Chlamydomonas reinhardtii HSP70G ER-located HSP110/SSE-like protein___(1 of 1) K09486 - hypoxia up-regulated 1 (HYOU1)

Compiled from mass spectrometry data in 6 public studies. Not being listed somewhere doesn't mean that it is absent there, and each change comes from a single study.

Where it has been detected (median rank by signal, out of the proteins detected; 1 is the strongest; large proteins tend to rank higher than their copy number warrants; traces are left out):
* cultured cells [rank 1000 of 2800 (5 studies, 150 to 1400)]

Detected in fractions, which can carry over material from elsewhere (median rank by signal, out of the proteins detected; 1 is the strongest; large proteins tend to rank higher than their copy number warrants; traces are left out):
* cultured cells, culture medium [rank 120 of 690 (1 study)]

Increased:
* high light for 24 h vs normal light [Chlamydomonas reinhardtii cells grown photoautotrophically in TP medium (strains CC-124, CC-125 and CC-4375 IFT46::YFP)]: 1.5× (n=12)